Title: SNCA – Alpha-synuclein in Homo sapiens (entries 1 to 294 of 589)

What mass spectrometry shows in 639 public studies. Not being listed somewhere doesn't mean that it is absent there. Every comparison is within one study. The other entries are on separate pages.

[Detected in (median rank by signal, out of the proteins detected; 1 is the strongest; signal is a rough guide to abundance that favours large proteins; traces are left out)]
motor cortex	#23 of 3000 (1 study)
bone marrow reticulocytes	#23 of 1700 (1 study)
reticulocytes	#26 of 1200 (1 study)
amygdala	#55 of 1700 (1 study)
platelets	#96 of 3100 (7 studies, 76 to 1400)
red blood cells	#38 of 490 (9 studies, middle half 27 to 39)
frontal cortex	#110 of 3500 (6 studies, 55 to 370)
middle temporal gyrus	#110 of 3200 (1 study)
hippocampus	#140 of 4100 (3 studies, 33 to 190)
dorsolateral prefrontal cortex	#120 of 2800 (1 study)
temporal lobe	#140 of 3800 (1 study)
sensorimotor cortex	#140 of 3200 (1 study)
cerebral cortex	#180 of 5500 (5 studies, 110 to 650)
microglia	#260 of 7200 (1 study)
peripheral blood mononuclear cells	#240 of 6300 (3 studies, 150 to 1100)
iPSC-derived dopaminergic neurons	#290 of 8800 (1 study)
brain	#210 of 4300 (6 studies, 32 to 1500)
cerebellar cortex	#130 of 1500 (1 study)
SK-MEL-239 cells	#240 of 4700 (1 study)
prefrontal cortex	#150 of 1600 (3 studies, 88 to 240)
substantia nigra	#230 of 3200 (4 studies, 64 to 870)
cerebellum	#270 of 3700 (5 studies, 68 to 900)
blood platelets	#220 of 2600 (4 studies, 54 to 400)
neurons	#340 of 5800 (1 study)
parietal cortex	#280 of 3700 (1 study)
meninges	#230 of 2400 (1 study)
occipital cortex	#290 of 3800 (1 study)
mural thrombus	#200 of 1700 (1 study)
skeletal muscle interstitial fluid	#94 of 380 (1 study)
vestibular schwannoma	#120 of 530 (1 study)
blood	#160 of 950 (3 studies, 61 to 520)
thrombus	#260 of 2300 (1 study)
chorionic villus	#140 of 680 (1 study)
lung microvascular endothelial cells	#370 of 4600 (1 study)
brain parenchyma	#140 of 570 (1 study)
melanoma tumor	#300 of 2700 (1 study)
jaw bone	#81 of 190 (1 study)
white matter	#340 of 3100 (4 studies, 56 to 510)
temporal cortex	#450 of 4800 (2 studies, 220 to 680)
iPSC-derived midbrain dopaminergic neurons	#560 of 6800 (2 studies, 550 to 570)
OCI-AML2 cells	#480 of 4400 (2 studies, 320 to 640)
hippocampal graft (Homo sapiens with Mus musculus)	#640 of 7600 (1 study)
WM-266-4 cells	#370 of 2500 (1 study)
OMM2.5 cells	#430 of 3400 (1 study)
K029A cells	#640 of 6600 (1 study)
double-positive cells	#610 of 5800 (1 study)
cerebral arteries	#170 of 430 (1 study)
HEL92.1.7 cells	#640 of 5800 (1 study)
dentate gyrus	#590 of 4900 (1 study)
brain capillary	#170 of 390 (1 study)
drain fluid	#330 of 1500 (1 study)
aortic endothelial cells	#680 of 6100 (2 studies, 650 to 710)
WM239A cells	#750 of 7200 (1 study)
endothelial colony forming cells	#830 of 8300 (1 study)
SK-MEL-28 cells	#810 of 7000 (2 studies, 790 to 820)
olfactory bulb	#540 of 3000 (2 studies, 240 to 840)
infrarenal aorta	#470 of 2300 (1 study)
medulla oblongata	#530 of 2900 (1 study)
kidney endothelial cells	#910 of 8500 (1 study)
inner foreskin	#240 of 580 (1 study)
internal thoracic artery endothelial cells	#560 of 3000 (1 study)
outer foreskin	#260 of 600 (1 study)
HEL cells	#780 of 5500 (1 study)
surgical drain fluid	#430 of 1700 (1 study)
mobilized peripheral blood CD34+ cells	#960 of 8300 (1 study)
liver endothelial cells	#980 of 8400 (1 study)
lymph node perfusate	#410 of 1500 (1 study)
iPSC-derived astrocytes (Homo sapiens with JC polyomavirus)	#930 of 7600 (1 study)
HUVEC	#830 of 6000 (7 studies, 530 to 1600)
coronary artery endothelial cells	#740 of 4700 (3 studies, 530 to 870)
glioblastoma tumor	#610 of 3100 (1 study)
brain endothelial cells	#1000 of 8500 (1 study)
lung endothelial cells	#1000 of 8500 (1 study)
SEM cells	#1000 of 8100 (1 study)
glioblastoma	#530 of 2300 (3 studies, 180 to 2900)
SK-MEL-2 cells	#900 of 6600 (1 study)
leukocytes	#330 of 880 (1 study)
peripheral nerve	#240 of 450 (1 study)
monocytes	#680 of 3400 (2 studies, 300 to 1100)
neural retina	#330 of 810 (1 study)
premotor cortex	#720 of 3700 (1 study)
dermal microvascular endothelial cells	#950 of 6500 (1 study)
iPSC-derived neurons	#980 of 6600 (5 studies, 130 to 2700)
telencephalic organoids	#940 of 5900 (1 study)
H460 cells	#670 of 3000 (1 study)
cardiac endothelial cells	#1100 of 8400 (1 study)
placental villi (Homo sapiens with Zika virus)	#720 of 3200 (1 study)
synovial membrane	#1100 of 7000 (1 study)
LM3 cells	#950 of 5300 (1 study)
intestine	#620 of 2200 (1 study)
sonicate fluid	#600 of 1900 (2 studies, 190 to 1000)
SET-2 cells	#1100 of 5900 (1 study)
MelJuSo cells	#1100 of 6700 (1 study)
intervertebral disc	#520 of 1400 (1 study)
pericytes (Homo sapiens with Severe acute respiratory syndrome coronavirus 2)	#1200 of 6500 (1 study)
coronary artery	#420 of 880 (1 study)
endothelial cells	#940 of 4300 (1 study)
leukemic stem/progenitor cells	#1300 of 7800 (1 study)
iPSC-derived retinal pigment epithelium	#1200 of 7600 (1 study)
high-grade glioma	#850 of 3500 (2 studies, 580 to 1100)
nasal epithelium ALI culture	#950 of 4300 (1 study)
midbrain organoids	#960 of 4400 (2 studies, 470 to 1500)
dermal lymphatic endothelial cells	#1000 of 4600 (1 study)
MEG-01 cells	#1200 of 7300 (2 studies, 1100 to 1400)
pluripotent stem cell-derived neurons	#940 of 4100 (1 study)
cytotrophoblast progenitor cells	#800 of 2900 (1 study)
nasal epithelium ALI culture (Homo sapiens with Severe acute respiratory syndrome coronavirus 2)	#1000 of 4300 (1 study)
cortical organoids	#1100 of 4900 (3 studies, 170 to 1500)
anterior lens capsule	#1100 of 5500 (1 study)
sural nerve	#470 of 920 (1 study)
embryoid bodies	#1300 of 7200 (1 study)
differentiated neurons	#890 of 3200 (1 study)
subcutaneous adipose tissue	#880 of 3100 (4 studies, 360 to 1300)
placental villi	#900 of 3200 (1 study)
iPSC-derived microglia	#1100 of 4800 (4 studies, 930 to 2000)
blood outgrowth endothelial cells	#1500 of 8300 (1 study)
blood neutrophils	#910 of 3100 (3 studies, 140 to 1100)
spleen	#930 of 3200 (1 study)
OMM2.3 cells	#960 of 3300 (1 study)
A2780 cells	#1300 of 6100 (4 studies, 870 to 2500)
skeletal muscle	#820 of 2400 (5 studies, 780 to 1700)
N/TERT keratinocytes	#1200 of 4700 (1 study)
iPSC-derived astrocytes	#1400 of 6900 (3 studies, 800 to 2500)
cultured breast cell line	#1400 of 6900 (1 study)
brainstem	#1100 of 4000 (1 study)
RS4;11 cells	#1300 of 5800 (1 study)
pericytes (Homo sapiens with Human immunodeficiency virus 1 with Severe acute respiratory syndrome coronavirus 2)	#1400 of 6500 (1 study)
myocardium	#1300 of 6000 (1 study)
umbilical vein endothelial cells	#1100 of 4100 (6 studies, 290 to 1700)
Huh7 xenograft tumor (Homo sapiens with Mus musculus)	#1200 of 4400 (1 study)
brain microvascular endothelial cells	#1200 of 4900 (5 studies, 790 to 1800)
iPSC-derived cardiomyocytes	#1400 of 6200 (3 studies, 980 to 7000)
blood plasma	#540 of 920 (2 studies, 520 to 570)
seminal vesicle	#770 of 1800 (1 study)
iPSC-derived neuronal cells	#1600 of 7600 (1 study)
cerebral organoids	#1500 of 6500 (6 studies, 200 to 2100)
keratinocytes	#1200 of 4000 (5 studies, 1000 to 3100)
MEL202 R625G-DEG cells	#1600 of 7900 (1 study)
stem cell-derived cerebral organoids	#1400 of 5600 (1 study)
kidney organoids	#1200 of 3800 (2 studies, 960 to 1400)
right atrium	#1400 of 5200 (2 studies, 1300 to 1500)
C-33 A cells	#700 of 1400 (1 study)
induced neurons	#1600 of 6700 (4 studies, 900 to 3600)
frontal lobe	#1000 of 3000 (1 study)
left atrium	#1400 of 5300 (1 study)
BT12 cells	#940 of 2400 (1 study)
iPSC-derived cortical neurons	#1500 of 5500 (2 studies, 730 to 2200)
MNT-1 cells	#1500 of 5800 (2 studies, 980 to 2000)
paraganglioma	#1200 of 3500 (1 study)
anus	#1000 of 2600 (1 study)
retinal pigment epithelium	#1700 of 7100 (1 study)
metastatic pancreatic ductal adenocarcinoma tumor	#1700 of 7000 (1 study)
CD34+ hematopoietic stem/progenitor cells	#1700 of 7000 (1 study)
bronchial epithelial cells	#1200 of 3600 (2 studies, 710 to 1800)
gingival crevicular fluid (Homo sapiens with microbial community)	#1000 of 2500 (1 study)
peripheral blood leukemia cells	#1600 of 5700 (2 studies, 1000 to 2200)
cardiac organoids	#1500 of 5200 (2 studies, 1500 to 1600)
granulosa cells	#1500 of 4600 (3 studies, 1300 to 1900)
lung	#1400 of 4000 (8 studies, middle half 520 to 2200)
iris	#1200 of 2800 (1 study)
carotid atherosclerotic plaque	#1200 of 3000 (2 studies, 800 to 1700)
QBI-293 cells	#1900 of 7000 (1 study)
intervertebral disc (Homo sapiens with Mycobacterium tuberculosis)	#850 of 1400 (1 study)
head and neck squamous cell carcinoma tumor	#2200 of 9200 (1 study)
glomerulus	#1000 of 1900 (3 studies, 700 to 1200)
HAP1 cells	#2000 of 7100 (9 studies, middle half 1600 to 2700)
adrenal medulla	#1100 of 2400 (1 study)
dermal interstitial fluid	#830 of 1300 (1 study)
cortical neurons	#1100 of 2200 (1 study)
Calu-3 cells (Homo sapiens with Severe acute respiratory syndrome coronavirus 2)	#2000 of 7400 (4 studies, 590 to 2600)
imBMEP-A cells	#1400 of 3500 (1 study)
skin	#1400 of 3700 (7 studies, 770 to 3000)
T24 cells	#2100 of 7700 (2 studies, 2000 to 2100)
visceral adipose tissue	#1000 of 1900 (2 studies, 590 to 1500)
gingival fibroblasts (Homo sapiens with Human alphaherpesvirus 1)	#1700 of 5200 (1 study)
bronchoalveolar lavage fluid	#920 of 1400 (2 studies, 550 to 1300)
infected red blood cells (Plasmodium falciparum with Homo sapiens)	#1100 of 1900 (1 study)
carotid artery	#1100 of 2200 (1 study)
nasal secretions	#920 of 1400 (1 study)
hESC-derived organoids	#2100 of 7200 (1 study)
451Lu cells	#1600 of 4000 (1 study)
retina	#1600 of 4100 (2 studies, 1500 to 1700)
meningioma	#1000 of 1600 (2 studies, 550 to 1500)
NBL-S cells	#1600 of 3900 (1 study)
MD55A3 cells	#2200 of 7700 (1 study)
pericytes	#2000 of 6500 (1 study)
KYSE-270 cells	#2300 of 8300 (1 study)
Expi293F cells	#1500 of 3400 (1 study)
interventricular septum	#1900 of 5400 (1 study)
Calu-3 cells	#2200 of 7400 (2 studies, 1900 to 2600)
testis	#2000 of 5700 (1 study)
RPE1 cells	#1800 of 4600 (3 studies, 1300 to 2200)
brainstem organoids	#1500 of 3000 (1 study)
HGEK-16 gingival keratinocytes (Homo sapiens with Aggregatibacter aphrophilus)	#1500 of 3300 (1 study)
monocyte-derived macrophages	#1900 of 5000 (4 studies, 570 to 2300)
stem cell-derived islets	#1800 of 4700 (1 study)
melanoma	#2300 of 7300 (3 studies, 410 to 2300)
A549-ACE2 cells (Homo sapiens with Severe acute respiratory syndrome coronavirus 2)	#1900 of 5200 (1 study)
A549-ACE2 cells	#1900 of 5100 (1 study)
HGEK-16 gingival keratinocytes	#1500 of 3100 (1 study)
OKF6/TERT1 cells	#1800 of 4100 (1 study)
JSQ-3 cells	#1600 of 3300 (1 study)
HGEK-16 gingival keratinocytes (Homo sapiens with Aggregatibacter aphrophilus with Aggregatibacter actinomycetemcomitans)	#1600 of 3300 (1 study)
AML blasts	#2100 of 5800 (2 studies, 2000 to 2200)
brain organoids (Homo sapiens with Oropouche virus)	#2000 of 5200 (1 study)
uterine fluid	#1400 of 2400 (1 study)
LOUCY cells	#1700 of 3600 (1 study)
skull	#2000 of 5100 (1 study)
OVCAR-8 cells	#2200 of 6000 (1 study)
hTERT RPE-1 cells	#2400 of 7100 (3 studies, 1800 to 3100)
ML-2 cells	#2200 of 5800 (1 study)
bronchial epithelial cells (Homo sapiens with Severe acute respiratory syndrome-related coronavirus)	#2100 of 5400 (1 study)
occipital artery	#1900 of 4200 (1 study)
iPSC-derived endothelial cells	#2300 of 6700 (1 study)
right ventricle myocardium	#1500 of 2600 (1 study)
bronchial epithelial cells (Homo sapiens with Severe acute respiratory syndrome coronavirus 2)	#2100 of 5400 (1 study)
colon submucosa/wall	#1600 of 3000 (1 study)
HBEC3-KT cells	#2000 of 4600 (1 study)
EA.hy926 cells	#2600 of 7900 (2 studies, 1800 to 3400)
cortical plate	#1500 of 2600 (1 study)
left ventricle myocardium	#1500 of 2700 (1 study)
LPS141 cells	#2400 of 6600 (1 study)
type 1 skeletal muscle fibers	#1300 of 1900 (1 study)
iPSC-derived macrophages	#2000 of 4500 (4 studies, 1100 to 2800)
SUM159PT cells	#2200 of 5600 (5 studies, 760 to 3900)
mitral valve	#1600 of 3000 (1 study)
A-498 cells	#2600 of 7400 (1 study)
thyroid gland	#1900 of 4000 (1 study)
SU.86.86 cells	#2700 of 7900 (1 study)
breast	#2300 of 5900 (3 studies, 1100 to 2900)
articular chondrocytes	#2600 of 7200 (1 study)
coronary artery smooth muscle cells	#1900 of 4000 (1 study)
nasal mucosa	#1900 of 4000 (1 study)
HGEK-16 gingival keratinocytes (Homo sapiens with Aggregatibacter actinomycetemcomitans)	#1800 of 3300 (1 study)
AML cells	#2300 of 5400 (2 studies, 1800 to 2700)
HFFF2 cells (Homo sapiens with Human betaherpesvirus 5)	#2600 of 6800 (1 study)
cartilage chondrocytes	#1700 of 3100 (1 study)
aortic valve	#1900 of 3800 (1 study)
Ishikawa cells	#2300 of 5400 (2 studies, 2000 to 2700)
left ventricle	#2400 of 5600 (4 studies, 1300 to 4600)
colon	#2400 of 5800 (2 studies, 1800 to 3100)
temporal artery	#2100 of 4200 (1 study)
SK-MEL-147 cells	#2900 of 8000 (1 study)
neutrophils	#1600 of 2500 (1 study)
Caco-2 cells (Homo sapiens with Severe acute respiratory syndrome coronavirus 2)	#2600 of 6300 (2 studies, 1900 to 3200)
peripheral blood AML blasts	#2400 of 5500 (1 study)
HEK293T cells	#2400 of 5600 (34 studies, middle half 1700 to 3100)
limbal epithelial stem cells	#2100 of 4100 (1 study)
liver	#2200 of 4700 (11 studies, middle half 1600 to 2700)
iPSC-derived myoblasts	#2500 of 5700 (1 study)
tumor	#2600 of 6200 (1 study)
astrocytes (Homo sapiens with Severe acute respiratory syndrome coronavirus 2)	#2400 of 5600 (1 study)
pancreatic tumor	#3000 of 8200 (2 studies, 2400 to 3500)
92-1 cells	#1800 of 2900 (1 study)
trigeminal ganglion	#1600 of 2300 (1 study)
KGN cells	#2100 of 4100 (3 studies, 1100 to 2800)
diffuse intrinsic pontine glioma cells	#2000 of 3800 (1 study)
HEK293 cells	#2800 of 6900 (33 studies, middle half 2200 to 3700)
podocytes	#1700 of 2400 (1 study)
differentiated neural progenitor cells	#2600 of 5900 (1 study)
Kasumi-1 cells	#2200 of 4200 (3 studies, 1800 to 2600)
urothelial cells	#3000 of 7500 (1 study)
MM6 cells	#2600 of 5900 (1 study)
A1847 cells	#2300 of 4400 (1 study)
Mono-Mac-6 cells	#2700 of 6000 (1 study)
CD34+ bone marrow cells	#2200 of 4100 (1 study)
iPSC-derived cardiac cells	#2900 of 6800 (1 study)
SH-SY5Y cells	#3000 of 7500 (11 studies, middle half 2100 to 3400)
peripheral blood leukocytes	#2200 of 4100 (1 study)
bone marrow plasma cells	#1900 of 2800 (1 study)
urothelial cells (Homo sapiens with BK polyomavirus)	#3100 of 7500 (1 study)
293T cells (Homo sapiens with Severe acute respiratory syndrome coronavirus 2)	#3100 of 7600 (1 study)
293T cells	#3100 of 7600 (1 study)
esophagus	#2400 of 4700 (2 studies, 2000 to 2800)
SKM-1 cells	#2700 of 6000 (1 study)
KURAMOCHI cells	#2500 of 5100 (1 study)
neuroepithelial stem cells	#2000 of 3200 (1 study)
pelvis	#2600 of 5400 (1 study)
soleus muscle	#2700 of 5800 (1 study)
cancer cell lines	#3000 of 6900 (2 studies, 2700 to 3300)
urinary bladder	#2400 of 4600 (1 study)
medulloblastoma	#3200 of 7700 (2 studies, 2900 to 3400)
astrocytes	#2700 of 5600 (1 study)
Mast97 cells	#3400 of 8700 (1 study)
lung tumor	#2700 of 5700 (4 studies, 2400 to 4100)
U2OS cells	#3100 of 7000 (6 studies, 2400 to 5200)
embryonic stem cells	#3500 of 9000 (3 studies, 1500 to 3700)
pancreatic neuroendocrine neoplasm	#3100 of 7000 (1 study)
T-REx-293 cells	#3500 of 8900 (1 study)
astrocytes (Homo sapiens with Human immunodeficiency virus 1 with Severe acute respiratory syndrome coronavirus 2)	#2700 of 5600 (1 study)
KG-1a cells	#2800 of 6000 (1 study)
vertebra	#2800 of 5700 (1 study)
intermediate monocytes	#2400 of 4100 (1 study)
medulloblastoma tumor	#3400 of 8300 (1 study)